Title: Plasmodium falciparum PF3D7_0629800 (Cullin-like protein, putative) [C6KTD3]

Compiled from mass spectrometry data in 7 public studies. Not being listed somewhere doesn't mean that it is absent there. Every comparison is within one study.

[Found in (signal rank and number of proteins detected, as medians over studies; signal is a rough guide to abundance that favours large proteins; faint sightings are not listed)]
• gametocytes | no. 1000 of 4300 (1 study)
• cultured cells | no. 1300 of 3800 (2 studies, 1100 to 1600)
• cultured cells (Plasmodium falciparum with Homo sapiens) | no. 1200 of 2500 (1 study)
• asexual blood stage (Plasmodium falciparum with Homo sapiens) | no. 1800 of 5900 (1 study)
• stage V gametocytes | no. 1200 of 2300 (1 study)

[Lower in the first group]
• asexual blood-stage Plasmodium falciparum 3D7 RBX1-HA DiCre parasites; rapamycin-induced RBX1 knockout vs DMSO, harvested at 36 h: 2× (n=5)
• asexual blood-stage Plasmodium falciparum 3D7 RBX1-HA DiCre parasites; rapamycin-induced RBX1 knockout vs DMSO, harvested at 44 h: 2.2× (n=5)

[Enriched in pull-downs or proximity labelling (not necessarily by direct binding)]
• streptavidin pull-downs from Plasmodium falciparum PfPhIL1-BirA-GFP blood-stage parasites vs streptavidin pull-downs from Plasmodium falciparum 3D7 blood-stage parasites; PhIL1-BirA-GFP with biotin vs wild-type 3D7 with biotin: 2.1× (n=2)
• streptavidin pull-downs from schizont-stage Plasmodium falciparum NF54 parasites cultured in human erythrocytes; PfSAMS-GFP-BirA pull-down vs wild-type NF54 control pull-down: quantified only in PfSAMS BioID (n=3)